# ZBTB24 (Zinc finger and BTB domain-containing protein 24) in Homo sapiens [O43167]

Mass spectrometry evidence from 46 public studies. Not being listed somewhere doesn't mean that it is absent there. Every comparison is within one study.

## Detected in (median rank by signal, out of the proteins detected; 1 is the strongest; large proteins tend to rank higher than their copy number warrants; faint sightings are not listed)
  SW1990 cells	#1800 of 7000 (1 study)
  embryoid bodies	#3000 of 9500 (1 study)
  RKO cells	#3300 of 7000 (1 study)
  MIA PaCa-2 cells	#3300 of 6100 (1 study)
  OCI-Ly1 cells	#4100 of 7900 (1 study)
  embryonic stem cells	#4800 of 9000 (1 study)
  HEK293 cells	#4800 of 8200 (5 studies, 2800 to 7200)
  induced pluripotent stem cells	#4700 of 8000 (4 studies, 3300 to 6700)
  RC-K8 cells	#4700 of 7800 (1 study)
  HEK293T cells	#4800 of 8100 (3 studies, 3700 to 5400)
  Jurkat cells	#4700 of 7700 (1 study)
  K562 cells	#4200 of 6100 (1 study)
  BT-20 cells	#4900 of 8100 (1 study)
  T-ALL cells	#4800 of 7500 (1 study)
  JJN-3 cells	#5300 of 8400 (1 study)
  SK-MEL-28 cells	#6200 of 11000 (1 study)
  SEM cells	#5400 of 8100 (1 study)
  HCT116 cells	#6200 of 11000 (1 study)
  foreskin fibroblasts	#5800 of 9000 (1 study)
  D283 Med cells	#6100 of 9600 (1 study)
  Flp-In T-REx 293 cells	#5700 of 8300 (1 study)
  MM.1S cells	#5800 of 8300 (1 study)
  MDA-MB-468 cells	#7200 of 11000 (1 study)

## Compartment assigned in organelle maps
  nucleus	NCI-H1568 cells, NCI-H1975 cells, NCI-H2009 cells, NCI-H727 cells, HEK293 cells
  high-density nucleosol, including ribosome	HCC827 cells, MCF7 cells, NCI-H322 cells, U251 cells

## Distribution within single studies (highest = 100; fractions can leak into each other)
  CAL-51 cells 100, BT-20 cells 91, HCC1143 cells 63, MCF7 cells 58, down to MDA-MB-157 cells 38
  induced pluripotent stem cells 100, RKO cells 98, HT-29 cells 38
  SW1990 cells 100, MIA PaCa-2 cells 28, PANC-1 cells 3
  fractions of HEK293T cells: microsomes 100, SEC61b-positive ER membrane vesicles 60, whole 40

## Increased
  human A549 cells | influenza A virus infection (18 h) vs mock | 2.7-fold (n=3)
  human HMC3 microglial cells | narciclasine (24 h) vs DMSO | 2.6-fold (n=3)
  human HMC3 microglial cells | Torin2 (24 h) vs DMSO | 2.5-fold (n=3)
  human K029A melanoma cells | pitavastatin plus GGPP vs pitavastatin alone, in BRAF-inhibitor resistant cells | 1.4-fold (n=3)
  early-stage non-small cell lung cancer tumours | large cell neuroendocrine carcinoma vs adenocarcinoma | 1.4-fold (n=10)
  human NCI-H1944 lung adenocarcinoma cells | IFN-γ (48 h) vs no IFN-γ, both with negative control siRNA | 1.5-fold (n=3)
  human PaTu-8988T pancreatic cancer cells | 5 uM brequinar (24 h) vs DMSO | 1.5-fold (n=3)

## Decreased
  primary B cells isolated from human peripheral blood and cultured | EBV infection (2 days) vs uninfected | 1.5-fold (n=3)
  primary B cells isolated from human peripheral blood and cultured | EBV infection (4 days) vs uninfected | 1.7-fold (n=3)
  primary B cells isolated from human peripheral blood and cultured | EBV infection (7 days) vs uninfected | 1.8-fold (n=3)
  primary B cells isolated from human peripheral blood and cultured | EBV infection (14 days) vs uninfected | 2.2-fold (n=3)
  primary B cells isolated from human peripheral blood and cultured | EBV infection (28 days) vs uninfected | 2.2-fold (n=3)
  10-week cortical organoids differentiated from human induced pluripotent stem cells vs human induced pluripotent stem cells (UCLiOO017-A-1 line) | cortical organoids (IDMA medium) vs undifferentiated iPSCs | quantified only in iPSC (n=3)
  embryoid bodies differentiated from human H9 embryonic stem cells vs human H9 embryonic stem cells | embryoid body differentiation vs undifferentiated stem cells | 1.4-fold (n=3)
  embryoid bodies differentiated from human HS980 embryonic stem cells vs human HS980 embryonic stem cells | embryoid body differentiation vs undifferentiated stem cells | 2.5-fold (n=3)
  human HEK293T cells | chronic heat stress 39 °C for 4 days vs 37 °C, wild type | 1.6-fold (n=3)
  human HEK293T cells | chronic heat stress 39 °C for 4 days vs 37 °C, Hsp90α knockout | 1.6-fold (n=3)
  human induced pluripotent stem cells differentiated into keratinocytes in culture | day 17 of differentiation vs day 0 | 2.6-fold (n=5)
  human KOLF2.1J iPSCs differentiated into neurons in culture | day 7 of neuronal differentiation vs undifferentiated iPSCs | 5.5-fold (n=5)
  human KOLF2.1J iPSCs differentiated into neurons in culture | day 10 of neuronal differentiation vs undifferentiated iPSCs | quantified only in day 0 (n=5)
  human KOLF2.1J iPSCs differentiated into neurons in culture | day 14 of neuronal differentiation vs undifferentiated iPSCs | quantified only in day 0 (n=5)
  human KOLF2.1J iPSCs differentiated into neurons in culture | day 21 of neuronal differentiation vs undifferentiated iPSCs | quantified only in day 0 (n=5)
  human K029A melanoma cells | pitavastatin (24 h) vs DMSO, in BRAF-inhibitor resistant cells | 1.3-fold (n=3)
  human K029A melanoma cells | chronic BRAF-inhibitor resistant vs parental, both DMSO-treated | 1.6-fold (n=3)
  human MDA-MB-231 breast cancer cells | WEHI-092 (6 h) vs DMSO | quantified only in control 6 h (n=5)
  human PANC-1 pancreatic cancer cells | RMC-7977 (168 h) vs DMSO | 2.3-fold (n=3)
  human SW1222 colorectal cancer cells | hypoxia vs normoxia, both at pH 6.4 | 1.9-fold (n=3)
  human SW1222 colorectal cancer cells | acidic pH 6.4 vs pH 7.4, both in hypoxia | 1.6-fold (n=3)

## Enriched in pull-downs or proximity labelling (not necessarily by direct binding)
  co-immunoprecipitates from transfected human cells | IL-12alpha co-IP vs empty vector, both UV-irradiated | 2.5-fold (n=3)
  anti-IGF2BP3 or control IgG immunoprecipitates from human HCT116 cells | anti-IGF2BP3 pull-down vs control IgG, DMSO vehicle | quantified only in IGF2BP3 DMSO (n=3)
  anti-IGF2BP3 or control IgG immunoprecipitates from human HCT116 cells | anti-IGF2BP3 pull-down vs control IgG, tunicamycin | quantified only in IGF2BP3 tunicamycin (n=3)
  anti-IGF2BP3 or control IgG immunoprecipitates from human HCT116 cells | anti-IGF2BP3 pull-down with RNase wash vs control IgG, DMSO vehicle | quantified only in IGF2BP3 DMSO RNase (n=3)
  anti-FLAG pull-downs of mitochondria from human HEK293 Flp-In T-REx cells | FLAG-TOM20 pull-down vs control pull-down | 2.4-fold (n=4)

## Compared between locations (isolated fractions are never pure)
  Homo sapiens CD4+ T cells | nucleus vs cytosol, resting cells | 4-fold higher (n=3)
  Homo sapiens | foreskin fibroblasts vs H9 embryonic stem cells | 1.5-fold lower (n=3)
  human HEK293T cells expressing cleavable epitope-tagged SEC61b | microsomes vs cell lysate | 2.4-fold higher (n=3)
  Homo sapiens | HT-29 cells vs iPSCs | 2.6-fold lower (n=3)

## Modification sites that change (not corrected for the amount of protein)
  K487 acetylation (O43167): human HAP1 cells | MS-275 (3 µM, 24 h) vs untreated | 1.6-fold higher (n=3)
  K487 acetylation (O43167): human HAP1 cells | HDAC3 knockout with catalytically inactive HDAC3 vs wild type | 1.5-fold higher (n=3)
  T317 phosphorylation (O43167): human BL-2 Burkitt lymphoma cells | 30 min anti-IgM stimulation vs unstimulated, both with DMSO solvent | 5.3-fold lower (n=2)